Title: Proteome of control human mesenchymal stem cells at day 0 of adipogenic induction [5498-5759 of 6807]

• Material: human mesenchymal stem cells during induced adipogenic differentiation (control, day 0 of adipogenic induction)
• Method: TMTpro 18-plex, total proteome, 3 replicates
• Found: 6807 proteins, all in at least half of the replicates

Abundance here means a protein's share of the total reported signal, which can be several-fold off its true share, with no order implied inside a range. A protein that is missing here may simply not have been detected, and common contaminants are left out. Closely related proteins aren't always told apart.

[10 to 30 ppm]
Mth938 domain-containing protein (AAMDC); ATP-binding cassette sub-family C member 3 (ABCC3); Acyl-CoA-binding domain-containing protein 6 (ACBD6); Actin-related protein 5 (ACTR5); Disintegrin and metalloproteinase domain-containing protein 33 (ADAM33); A disintegrin and metalloproteinase with thrombospondin motifs 5 (ADAMTS5); AarF domain-containing protein kinase 1 (ADCK1); Adenylate cyclase type 6 (ADCY6); AF4/FMR2 family member 1 (AFF1); Adenylate kinase isoenzyme 6 (AK6); Ankyrin repeat domain-containing protein 50 (ANKRD50); AP-3 complex subunit mu-1 (AP3M1); DNA dC->dU-editing enzyme APOBEC-3C (APOBEC3C); Aprataxin (APTX); Rho GTPase-activating protein 39 (ARHGAP39); AT-rich interactive domain-containing protein 4A (ARID4A); E3 ubiquitin-protein ligase ARIH2 (ARIH2); ADP-ribosylation factor-like protein 13B (ARL13B); ARL14 effector protein (ARL14EP); LisH domain-containing protein ARMC9 (ARMC9); Arsenite methyltransferase (AS3MT).
Activating transcription factor 7-interacting protein 1 (ATF7IP); Autophagy-related protein 101 (ATG101); Autophagy-related protein 13 (ATG13); Polyamine-transporting ATPase 13A2 (ATP13A2); Phospholipid-transporting ATPase ID (ATP8B2); Attractin (ATRN); Beta-1,4-galactosyltransferase 7 (B4GALT7); BRCA1-associated RING domain protein 1 (BARD1); BBSome complex member BBS2 (BBS2); B-cell lymphoma 6 protein (BCL6); Protein bicaudal C homolog 1 (BICC1); Tyrosine-protein kinase Blk (BLK); BCL2/adenovirus E1B 19 kDa protein-interacting protein 2 (BNIP2); BLOC-1-related complex subunit 7 (BORCS7); Protein BRICK1 (BRK1); BSD domain-containing protein 1 (BSDC1); Transcription factor BTF3 homolog 4 (BTF3L4); Protein C10 (C12orf57); C1GALT1-specific chaperone 1 (C1GALT1C1); UPF0489 protein C5orf22 (C5orf22); Caspase activity and apoptosis inhibitor 1 (CAAP1).
Protein CASC3 (CASC3); Caspase-8 (CASP8); Coiled-coil domain-containing protein 134 (CCDC134); Coiled-coil domain-containing protein 88B (CCDC88B); Cell division cycle-associated protein 2 (CDCA2); Cerebral dopamine neurotrophic factor (CDNF); Cilia- and flagella-associated protein 410 (CFAP410); Cysteine-rich hydrophobic domain-containing protein 2 (CHIC2); Inhibitor of nuclear factor kappa-B kinase subunit alpha (CHUK); Protein capicua homolog (CIC); CAP-Gly domain-containing linker protein 3 (CLIP3); Carboxymethylenebutenolidase homolog (CMBL); Cytochrome c oxidase assembly factor 4 homolog, mitochondrial (COA4); Conserved oligomeric Golgi complex subunit 3 (COG3); COMM domain-containing protein 1 (COMMD1); Cytochrome c oxidase assembly protein COX20, mitochondrial (COX20); Cytoplasmic polyadenylation element-binding protein 4 (CPEB4); Adapter molecule crk (CRK); Peroxisomal carnitine O-octanoyltransferase (CROT); Very large A-kinase anchor protein (CRYBG3); Catenin alpha-3 (CTNNA3).
CTP synthase 2 (CTPS2); C-X-C motif chemokine 6 (CXCL6); Cytochrome P450 2U1 (CYP2U1); mRNA-decapping enzyme 1B (DCP1B); Deoxycytidylate deaminase (DCTD); GATOR1 complex protein DEPDC5 (DEPDC5); DNA fragmentation factor subunit alpha (DFFA); Dihydroorotate dehydrogenase (quinone), mitochondrial (DHODH); Polyprenol dehydrogenase (DHRSX); Disrupted in schizophrenia 1 protein (DISC1); DnaJ homolog subfamily C member 30, mitochondrial (DNAJC30); Dedicator of cytokinesis protein 9 (DOCK9); Dual specificity protein phosphatase 12 (DUSP12); Cytoplasmic dynein 2 heavy chain 1 (DYNC2H1); Polycomb protein EED (EED); Transcription elongation factor 1 homolog (ELOF1); Endonuclease G, mitochondrial (ENDOG); DNA excision repair protein ERCC-1 (ERCC1); DNA repair endonuclease XPF (ERCC4); FAS-associated death domain protein (FADD); Protein FAM177A1 (FAM177A1).
Glycosaminoglycan xylosylkinase (FAM20B); Probable fibrosin-1 (FBRS); F-box/LRR-repeat protein 12 (FBXL12); F-box only protein 7 (FBXO7); F-BAR and double SH3 domains protein 1 (FCHSD1); Formin-1 (FMN1); D-glucuronyl C5-epimerase (GLCE); Guanine nucleotide-binding protein G(I)/G(S)/G(O) subunit gamma-11 (GNG11); Integral membrane protein GPR180 (GPR180); General transcription factor IIH subunit 2 (GTF2H2); Histone H2B type 3-B (H2BC26); Histone H2B type 1-H (H2BC9); Hydrocephalus-inducing protein homolog (HYDIN); Intraflagellar transport protein 27 homolog (IFT27); Immunoglobulin-binding protein 1 (IGBP1); Interleukin-17 receptor A (IL17RA); L-amino-acid oxidase (IL4I1); Alpha-internexin (INA); Inositol polyphosphate 1-phosphatase (INPP1); Inositol polyphosphate-5-phosphatase A (INPP5A); Importin-13 (IPO13).
Ras GTPase-activating-like protein IQGAP2 (IQGAP2); KICSTOR complex protein ITFG2 (ITFG2); Jupiter microtubule associated homolog 1 (JPT1); ATP-sensitive inward rectifier potassium channel 15 (KCNJ15); Kinesin-like protein KIF16B (KIF16B); Kinesin-like protein KIF22 (KIF22); Kinesin light chain 4 (KLC4); Krueppel-like factor 3 (KLF3); Inactive histone-lysine N-methyltransferase 2E (KMT2E); Laminin subunit gamma-2 (LAMC2); LIX1-like protein (LIX1L); Leucine-rich repeat-containing protein 14 (LRRC14); Alpha-mannosidase 2C1 (MAN2C1); Mitogen-activated protein kinase kinase kinase 11 (MAP3K11); Microtubule-associated protein RP/EB family member 2 (MAPRE2); E3 ubiquitin-protein ligase MARCHF7 (MARCHF7); Methionine--tRNA ligase, mitochondrial (MARS2); Methyl-CpG-binding domain protein 4 (MBD4); Membrane-bound glycerophospholipid O-acyltransferase 2 (MBOAT2); Membrane-bound transcription factor site-1 protease (MBTPS1); Mediator of RNA polymerase II transcription subunit 30 (MED30).
Melanotransferrin (MELTF); Mitotic deacetylase-associated SANT domain protein (MIDEAS); Misshapen-like kinase 1 (MINK1); Adenylyltransferase and sulfurtransferase MOCS3 (MOCS3); Vacuolar fusion protein MON1 homolog A (MON1A); Large ribosomal subunit protein mL48 (MRPL48); Myocardin-related transcription factor B (MRTFB); Transcription termination factor 4, mitochondrial (MTERF4); Metaxin-3 (MTX3); Myosin-13 (MYH13); Myosin-15 (MYH15); Mitotic-spindle organizing protein 2B (MZT2B); Nucleus accumbens-associated protein 1 (NACC1); NBPF family member NBPF1 (NBPF1); Condensin-2 complex subunit G2 (NCAPG2); Nuclear receptor coactivator 3 (NCOA3); Ubiquitin-like protein NEDD8 (NEDD8); Neogenin (NEO1); Neurofibromin (NF1); Nuclear factor of activated T-cells, cytoplasmic 4 (NFATC4); NHL repeat-containing protein 2 (NHLRC2).
Ninein-like protein (NINL); 60S ribosome subunit biogenesis protein NIP7 homolog (NIP7); Neuronal cell adhesion molecule (NRCAM); Cytosolic Fe-S cluster assembly factor NUBP1 (NUBP1); U8 snoRNA-decapping enzyme (NUDT16); Diphosphoinositol polyphosphate phosphohydrolase 1 (NUDT3); Osteopetrosis-associated transmembrane protein 1 (OSTM1); Peptide deformylase, mitochondrial (PDF); All trans-polyprenyl-diphosphate synthase PDSS1 (PDSS1); Peroxisome biogenesis factor 2 (PEX2); Phosphorylase b kinase regulatory subunit beta (PHKB); E3 SUMO-protein ligase PIAS1 (PIAS1); Polycystin-1 (PKD1); Putative phospholipase B-like 2 (PLBD2); Pleckstrin homology domain-containing family F member 1 (PLEKHF1); Pleckstrin homology domain-containing family N member 1 (PLEKHN1); DNA polymerase beta (POLB); DNA polymerase iota (POLI); DNA-directed RNA polymerases I, II, and III subunit RPABC5 (POLR2L); Serum paraoxonase/arylesterase 2 (PON2); Protein phosphatase 1 regulatory subunit 12B (PPP1R12B).
Serine/threonine-protein phosphatase 2A regulatory subunit B'' subunit alpha (PPP2R3A); Serine/threonine-protein phosphatase 6 regulatory subunit 2 (PPP6R2); Serine/threonine-protein phosphatase 6 regulatory subunit 3 (PPP6R3); Protein phosphatase PTC7 homolog (PPTC7); Prickle-like protein 1 (PRICKLE1); Pre-mRNA-processing factor 39 (PRPF39); Peptidyl-tRNA hydrolase (PTRH1); PWWP domain-containing protein 2A (PWWP2A); Queuine tRNA-ribosyltransferase catalytic subunit 1 (QTRT1); Queuine tRNA-ribosyltransferase accessory subunit 2 (QTRT2); Ras-related protein Rab-2B (RAB2B); Ral guanine nucleotide dissociation stimulator (RALGDS); RNA-binding protein 8A (RBM8A); Rabenosyn-5 (RBSN); Roquin-2 (RC3H2); ATP-dependent DNA helicase Q5 (RECQL5); Reticulophagy regulator 2 (RETREG2); MHC class II regulatory factor RFX1 (RFX1); Guanine nucleotide exchange factor subunit RIC1 (RIC1); Chaperone Ric-8B (RIC8B); Reactive oxygen species modulator 1 (ROMO1).
Inactive tyrosine-protein kinase transmembrane receptor ROR1 (ROR1); Ribosomal protein uL3-like (RPL3L); Ras-related GTP-binding protein D (RRAGD); Regulator of telomere elongation helicase 1 (RTEL1); Protein RUFY3 (RUFY3); Protein S100-A3 (S100A3); Histone deacetylase complex subunit SAP130 (SAP130); Secernin-3 (SCRN3); Serpin B8 (SERPINB8); Sestrin-1 (SESN1); Phosphatidylcholine:ceramide cholinephosphotransferase 2 (SGMS2); Small glutamine-rich tetratricopeptide repeat-containing protein beta (SGTB); Sharpin (SHARPIN); Sigma non-opioid intracellular receptor 1 (SIGMAR1); SIN3-HDAC complex-associated factor (SINHCAF); NAD-dependent protein deacetylase sirtuin-2 (SIRT2); Solute carrier family 15 member 3 (SLC15A3); Mitochondrial thiamine pyrophosphate carrier (SLC25A19); ADP/ATP translocase 1 (SLC25A4); Solute carrier family 49 member A3 (SLC49A3); Sorting nexin-7 (SNX7).
VPS10 domain-containing receptor SorCS2 (SORCS2); Protein spire homolog 1 (SPIRE1); Spectrin beta chain, non-erythrocytic 4 (SPTBN4); Serglycin (SRGN); Syntaxin-6 (STX6); Pre-mRNA-splicing factor SYF2 (SYF2); Synaptotagmin-like protein 4 (SYTL4); TGF-beta-activated kinase 1 and MAP3K7-binding protein 1 (TAB1); Transcriptional adapter 2-beta (TADA2B); Transcription initiation factor TFIID subunit 6 (TAF6); TAF6-like RNA polymerase II p300/CBP-associated factor-associated factor 65 kDa subunit 6L (TAF6L); 52 kDa repressor of the inhibitor of the protein kinase (THAP12); Cytotoxic granule associated RNA binding protein TIA1 (TIA1); Mitochondrial import inner membrane translocase subunit Tim23 (TIMM23); Tolloid-like protein 2 (TLL2); Transmembrane protein 200A (TMEM200A); Poly [ADP-ribose] polymerase tankyrase-1 (TNKS); Protein Tob2 (TOB2); DNA topoisomerase 2-binding protein 1 (TOPBP1); Trafficking protein particle complex subunit 2-like protein (TRAPPC2L); Trafficking protein particle complex subunit 6B (TRAPPC6B).
Trafficking protein particle complex subunit 9 (TRAPPC9); tRNA (adenine(58)-N(1))-methyltransferase, mitochondrial (TRMT61B); Gamma-tubulin complex component 3 (TUBGCP3); Tubby-related protein 3 (TULP3); Peroxisomal leader peptide-processing protease (TYSND1); Ubiquilin-1 (UBQLN1); E3 ubiquitin-protein ligase UBR2 (UBR2); UBX domain-containing protein 1 (UBXN1); Upstream stimulatory factor 1 (USF1); Ubiquitin carboxyl-terminal hydrolase 30 (USP30); UV radiation resistance-associated gene protein (UVRAG); VPS35 endosomal protein-sorting factor-like (VPS35L); Vacuolar protein sorting-associated protein 37B (VPS37B); WASH complex subunit 2C (WASHC2C); WD repeat-containing protein 20 (WDR20); WD repeat-containing protein 37 (WDR37); WD repeat domain-containing protein 83 (WDR83); Serine/threonine-protein kinase WNK4 (WNK4); YTH domain-containing family protein 2 (YTHDF2); Transcriptional repressor protein YY1 (YY1); Zinc finger CCHC domain-containing protein 9 (ZCCHC9).
Zinc finger E-box-binding homeobox 2 (ZEB2); Zinc finger protein with KRAB and SCAN domains 1 (ZKSCAN1); Zinc finger protein 318 (ZNF318); Zinc finger protein 521 (ZNF521); Zinc finger protein 579 (ZNF579); Zinc finger protein 644 (ZNF644); Zinc finger protein 672 (ZNF672); Zinc finger protein 681 (ZNF681); Zinc finger HIT domain-containing protein 2 (ZNHIT2); E3 ubiquitin-protein ligase ZNRF3 (ZNRF3).